**ELAVL3 (ELAV-like protein 3) in Homo sapiens**

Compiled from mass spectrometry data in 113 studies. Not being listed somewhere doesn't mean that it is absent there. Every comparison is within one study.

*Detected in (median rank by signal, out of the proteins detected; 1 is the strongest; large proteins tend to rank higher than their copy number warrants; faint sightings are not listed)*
KCNR cells  #250 of 8700 (1 study)
MAST109 cells  #280 of 8700 (1 study)
Mast97 cells  #310 of 8700 (1 study)
neurons  #440 of 5800 (1 study)
WaGa cells (Homo sapiens with Merkel cell polyomavirus)  #400 of 4200 (1 study)
Purkinje cells  #380 of 3400 (1 study)
PeTa cells  #400 of 3700 (1 study)
frontal lobe  #370 of 3000 (1 study)
iPSC-derived dopaminergic neurons  #680 of 8800 (1 study)
double-positive cells  #600 of 5800 (1 study)
NBL-S cells  #530 of 3900 (1 study)
cortical plate  #450 of 2600 (1 study)
striatum  #260 of 840 (1 study)
induced neurons  #730 of 5900 (5 studies, 300 to 1200)
iPSC-derived neurons  #800 of 6900 (5 studies, 520 to 1400)
dentate gyrus  #740 of 4900 (1 study)
iPSC-derived neural cells  #1000 of 8300 (1 study)
medulloblastoma tumor  #1000 of 8300 (1 study)
brain organoids (Homo sapiens with Oropouche virus)  #850 of 5200 (1 study)
cortical neurons  #560 of 2200 (1 study)
SK-N-BE(2)-C cells  #840 of 4700 (1 study)
lateral ganglionic eminence  #340 of 770 (1 study)
IMR-32 cells  #690 of 3200 (1 study)
subplate  #360 of 830 (1 study)
medial ganglionic eminence  #380 of 760 (1 study)
medulloblastoma  #1200 of 7700 (2 studies, 970 to 1500)
sensorimotor cortex  #800 of 3200 (1 study)
iPSC-derived cortical neurons  #1100 of 5500 (2 studies, 1000 to 1100)
cerebellar white matter  #440 of 890 (1 study)
BE(2)-C cells  #1100 of 5400 (2 studies, 1100 to 1200)
iPSC-derived neuronal cells  #1400 of 7600 (1 study)
SH-SY5Y cells  #1300 of 7100 (13 studies, middle half 940 to 1400)
cerebellum  #1000 of 3700 (4 studies, 680 to 1500)
pluripotent stem cell-derived neurons  #1000 of 4100 (1 study)
SK-N-BE(2) cells (Homo sapiens with Human alphaherpesvirus 3)  #1200 of 5600 (1 study)
iPSC-derived midbrain dopaminergic neurons  #1400 of 6800 (2 studies, 1000 to 1800)
occipital cortex  #1000 of 3800 (1 study)
middle temporal gyrus  #980 of 3200 (1 study)
NLF cells  #1000 of 3600 (1 study)
dorsal subventricular zone  #490 of 770 (1 study)
neural stem cells  #1600 of 8400 (2 studies, 1300 to 2000)
cortical organoids  #1300 of 4900 (4 studies, 430 to 2000)
telencephalic organoids  #1400 of 5900 (1 study)
cerebral cortex  #1400 of 5500 (4 studies, 220 to 2700)
cerebral organoids  #1600 of 6100 (7 studies, 940 to 3500)
parietal cortex  #1200 of 3700 (1 study)
brain  #1400 of 4900 (4 studies, 1100 to 3100)
diffuse intrinsic pontine glioma cells  #1000 of 2600 (1 study)
cerebellar cortex  #700 of 1100 (2 studies, 380 to 1000)
NB1 cells  #1900 of 8300 (2 studies, 1200 to 2600)
neural progenitor cells  #1600 of 5700 (3 studies, 1300 to 2600)
brainstem organoids  #1200 of 3000 (1 study)
frontal cortex  #1500 of 4100 (3 studies, 1300 to 2400)
temporal lobe  #1500 of 3800 (1 study)
patient-derived glioblastoma cells  #1600 of 4100 (1 study)
temporal cortex  #1900 of 4800 (2 studies, 970 to 2800)
neuroblastoma cells  #1500 of 2700 (2 studies, 1000 to 1900)
hippocampal graft (Homo sapiens with Mus musculus)  #2700 of 7600 (1 study)
COR-L24 cells  #2800 of 8500 (1 study)
teratoma  #1900 of 3400 (1 study)
olfactory bulb  #1800 of 3000 (2 studies, 1600 to 2100)
SK-N-BE(2) cells  #2700 of 6600 (2 studies, 1100 to 4300)
substantia nigra  #2300 of 5000 (2 studies, 1500 to 3200)
motor cortex  #1900 of 3000 (1 study)
hippocampus  #2500 of 4500 (2 studies, 2100 to 2800)
SK-N-SH cells  #2200 of 3300 (1 study)
brainstem  #2400 of 4000 (1 study)
midbrain organoids  #2600 of 4400 (2 studies, 900 to 4300)
LGG275 astrocytoma cells  #2900 of 5300 (1 study)
pancreatic neuroendocrine neoplasm  #3800 of 7000 (1 study)
white matter  #3300 of 5200 (2 studies, 1900 to 4700)
THP-1 cells  #4100 of 7100 (1 study)
prefrontal cortex  #4700 of 8500 (1 study)
D283 Med cells  #5300 of 9600 (1 study)
TT cells  #5100 of 8100 (1 study)

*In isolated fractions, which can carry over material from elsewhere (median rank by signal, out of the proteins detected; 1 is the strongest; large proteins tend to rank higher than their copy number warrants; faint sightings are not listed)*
fetal cortex cerebroids, soluble ECM fraction  #100 of 2800 (1 study)
fetal cortex cerebroids, insoluble extracellular matrix fraction  #360 of 2500 (1 study)
cerebral cortex, sarkosyl-insoluble fraction  #320 of 1800 (1 study)
frontal cortex, sarkosyl-insoluble fraction  #470 of 2100 (1 study)
fetal cortex cerebroids, cellular CHAPS-soluble fraction  #610 of 2700 (1 study)
NGP cells, plasma membrane  #910 of 5500 (1 study)

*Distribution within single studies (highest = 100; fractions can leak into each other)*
MDA-MB-157 cells 100, BT-20 cells 24, SUM149PT cells 20, HCC1143 cells 18, down to HCC1419 cells 14
cortical neurons 100, neural progenitor cells 18
COR-L24 cells 100, TT cells 21
cerebral cortex 100, striatum 98, cerebellar cortex 65, subplate 64, down to spinal cord 38
fractions of neural stem cells: nucleus 100, whole 31, cytosol 19

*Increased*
day 25 vs day 0 of differentiation [human cerebral organoids derived from stem cells]: 1.8-fold (n=4)
day 43 vs day 0 of differentiation [human cerebral organoids derived from stem cells]: 2-fold (n=4)
day 70 vs day 0 of differentiation [human cerebral organoids derived from stem cells]: 2.2-fold (n=4)
day 120 vs day 0 of differentiation [human cerebral organoids derived from stem cells]: 2-fold (n=4)
neurons vs neural progenitor cells [cortical neurons differentiated from human induced pluripotent stem cells vs neural progenitor cells differentiated from human induced pluripotent stem cells]: 5.5-fold (n=6)
cortical organoids (IDMA medium) vs undifferentiated iPSCs [10-week cortical organoids differentiated from human induced pluripotent stem cells vs human induced pluripotent stem cells (UCLiOO017-A-1 line)]: 130-fold (n=3)
cortical organoids (BrainPhys medium) vs undifferentiated iPSCs [10-week cortical organoids differentiated from human induced pluripotent stem cells vs human induced pluripotent stem cells (UCLiOO017-A-1 line)]: 97-fold (n=3)
14 days of differentiation (PBS) vs undifferentiated [human neural stem cells differentiated in culture for 14 days vs human neural stem cells in culture]: 4.1-fold (n=3)
cerebral amyloid angiopathy vs non-demented controls (Braak 0-3) [frontal cortex tissue homogenates from human donors]: 1.7-fold (n=5)
5 µM FRB44 vs untreated [patient-derived GNS166 glioma stem cells cultured as adherent neural stem cell cultures]: 2.2-fold (n=4)
5 µM FRB56 vs untreated [patient-derived GNS166 glioma stem cells cultured as adherent neural stem cell cultures]: 2.4-fold (n=4)
Ngn2-induced neurons (18 days) vs hiPSCs [human hiPSC-derived Ngn2-induced neurons vs human hiPSCs]: quantified only in iN neurons (n=2)
differentiation time point 10 vs time point 1 [human iPSC-derived NGN2-induced glutamatergic neurons]: 16-fold (n=2)
day 1 vs day 0 of neuronal differentiation [H9 human embryonic stem cells differentiating into induced neurons by NGN2 induction]: 2.7-fold (n=2)
day 2 vs day 0 of neuronal differentiation [H9 human embryonic stem cells differentiating into induced neurons by NGN2 induction]: 4.2-fold (n=2)
day 4 vs day 0 of neuronal differentiation [H9 human embryonic stem cells differentiating into induced neurons by NGN2 induction]: 8.8-fold (n=2)
day 6 vs day 0 of neuronal differentiation [H9 human embryonic stem cells differentiating into induced neurons by NGN2 induction]: 24-fold (n=2); this study has 3 more such comparisons
9 days of differentiation vs undifferentiated iPSCs [human iPSC-derived NGN2-induced glial-free excitatory neurons (igNeurons) differentiated from iPSCs]: quantified only in Day 9 (n=3)
day 40 neurons vs undifferentiated iPSCs [human iPSC-derived NGN2-induced glial-free excitatory neurons (igNeurons) differentiated from iPSCs]: quantified only in Day 40 (n=3)
day 7 of neuronal induction vs undifferentiated iPSCs [human iPSC-derived cells carrying doxycycline-inducible NGN2, cultured feeder-free]: quantified only in Day 7 neurons (n=3)
day 14 of neuronal induction vs undifferentiated iPSCs [human iPSC-derived cells carrying doxycycline-inducible NGN2, cultured feeder-free]: quantified only in Day 14 neurons (n=3)
day 3 of neuronal differentiation vs undifferentiated iPSCs [human KOLF2.1J iPSCs differentiated into neurons in culture]: quantified only in day 3 (n=5)
day 7 of neuronal differentiation vs undifferentiated iPSCs [human KOLF2.1J iPSCs differentiated into neurons in culture]: quantified only in day 7 (n=5)
day 10 of neuronal differentiation vs undifferentiated iPSCs [human KOLF2.1J iPSCs differentiated into neurons in culture]: quantified only in day 10 (n=5)
day 14 of neuronal differentiation vs undifferentiated iPSCs [human KOLF2.1J iPSCs differentiated into neurons in culture]: quantified only in day 14 (n=5); this study has 2 more such comparisons
day 1 vs day 0 of doxycycline-induced NGN3 differentiation [human NGN3-inducible iPSC-derived neurons (NGN3m line) differentiated in culture]: quantified only in Day 1 (n=3)
day 3 vs day 0 of doxycycline-induced NGN3 differentiation [human NGN3-inducible iPSC-derived neurons (NGN3m line) differentiated in culture]: quantified only in Day 3 (n=3)
day 5 vs day 0 of doxycycline-induced NGN3 differentiation [human NGN3-inducible iPSC-derived neurons (NGN3m line) differentiated in culture]: quantified only in Day 5 (n=3)
day 5 vs day 3 of doxycycline-induced NGN3 differentiation [human NGN3-inducible iPSC-derived neurons (NGN3m line) differentiated in culture]: 4.7-fold (n=3)
day 15 of differentiation vs day 0, wild type [human LUHMES cells differentiated towards neurons in culture]: quantified only in WT day 15 (n=3)
differentiation time point 10 vs time point 1 [human iPSC-derived patterned motor neurons]: 18-fold (n=2)
day 3 vs day 0 of neuronal induction, 2D culture [human ReNcell neural stem cells differentiated into neurons]: 11-fold (n=2)
day 8 vs day 0 of neuronal induction, 2D culture [human ReNcell neural stem cells differentiated into neurons]: 5-fold (n=2)
day 18 vs day 0 of neuronal induction, 2D culture [human ReNcell neural stem cells differentiated into neurons]: 2.2-fold (n=2)
day 3 vs day 0 of neuronal induction, 3D culture [human ReNcell neural stem cells differentiated into neurons]: 2.5-fold (n=2); this study has 2 more such comparisons
differentiated vs undifferentiated, wild type [human SH-SY5Y neuroblastoma cells]: 6.3-fold (n=3)
retinoic acid then retinoic acid plus TPA in 10% FBS for 6 days vs undifferentiated [human SH-SY5Y neuroblastoma cells]: 1.8-fold (n=3)
retinoic acid then retinoic acid plus TPA in 3% FBS for 6 days vs undifferentiated [human SH-SY5Y neuroblastoma cells]: 1.6-fold (n=3)
day 60 vs day 40 [intact dorsal forebrain-enriched telencephalic organoids grown from human H9 embryonic stem cells]: 1.4-fold (n=3)

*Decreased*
prototypic OROV BeAn infection vs mock [brain organoids derived from human induced pluripotent stem cells]: 2.8-fold (n=3)
novel reassortant OROV infection vs mock [brain organoids derived from human induced pluripotent stem cells]: 2.7-fold (n=3)
heterozygous USP7 knockout vs wild type, undifferentiated [human SH-SY5Y neuroblastoma cells]: 2.9-fold (n=3)
TA shRNA knockdown vs no knockdown, both with doxycycline for 9 days [human WaGa Merkel cell carcinoma cells]: 2-fold (n=3)
TA shRNA knockdown vs wild type (10 days) [human WaGa Merkel cell carcinoma cells]: 1.8-fold (n=3)

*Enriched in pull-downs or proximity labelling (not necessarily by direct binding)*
HNRNPU pull-down vs rabbit IgG control [neural cells differentiated for 28 days from human induced pluripotent stem cell-derived neuroepithelial stem cells]: quantified only in Day 28 HNRNPU IP (n=2)
wild-type FUS-eGFP pull-down vs untargeted control pull-down [anti-GFP pull-downs from human iPSC-derived neurons]: 220-fold (n=3)
P525L FUS-eGFP pull-down vs untargeted control pull-down [anti-GFP pull-downs from human iPSC-derived neurons]: 150-fold (n=3)
anti-HTT antibody pull-down vs anti-GFP antibody pull-down [anti-immunoprecipitates from human iPSC-derived striatal neurons]: 2.9-fold (n=12)
HA-NPHP4 wild-type pull-down vs HA-GFP alone [anti-HA pull-downs from human SK-N-BE2 neuroblastoma cells expressing HA-tagged proteins]: 2.2-fold (n=4)
HA-NPHP4 S862N pull-down vs HA-GFP alone [anti-HA pull-downs from human SK-N-BE2 neuroblastoma cells expressing HA-tagged proteins]: 2.3-fold (n=4)

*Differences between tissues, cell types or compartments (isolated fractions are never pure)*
isolated cerebral vessels vs bulk cortical tissue [cortical brain tissue of healthy adult humans]: 2.8-fold higher (n=4)
DCX-YFP high vs DCX-YFP negative cells, time point 1 [FACS-sorted cells from human cerebral organoids carrying a DCX-YFP reporter]: quantified only in DCX high tp1 (n=3)
cortical plate vs ventricular zone [microdissected layers of human developing neocortex]: 9.8-fold higher (n=4, technical repeats)
neurites vs somata, wild-type ZNF804A [Homo sapiens iPSC-derived cortical neurons]: 2.1-fold lower (n=5)
CD44-negative GLAST-negative oligodendrocyte-like cells vs CD44-positive GLAST-positive astrocyte-like cells [sorted cells of the IDH1-mutant astrocytoma-derived line LGG275 after growth factor withdrawal]: 2.8-fold higher (n=3)
nucleus vs whole cell input [human neural stem cells]: 3.1-fold higher (n=4)
nucleus vs cytosol [human neural stem cells]: 5.2-fold higher (n=4)
hSYN1::dTomato+ neurons vs SOX2::EGFP+ progenitors at day 40 [Homo sapiens]: 3.2-fold higher (n=3)
hSYN1::dTomato+ neurons vs SOX2::EGFP+ progenitors at day 60 [Homo sapiens]: 2.4-fold higher (n=3)
hSYN1::dTomato+ neurons vs SOX2::EGFP+ progenitors at day 90 [Homo sapiens]: 2.2-fold higher (n=3)
hSYN1::dTomato+ neurons vs SOX2::EGFP+ progenitors at day 120 [Homo sapiens]: 1.9-fold higher (n=3)
spinal cord vs cerebral cortex [formalin-fixed paraffin-embedded mid-gestation human fetal brain tissue (14-16 gestational weeks)]: 2.8-fold lower (n=6)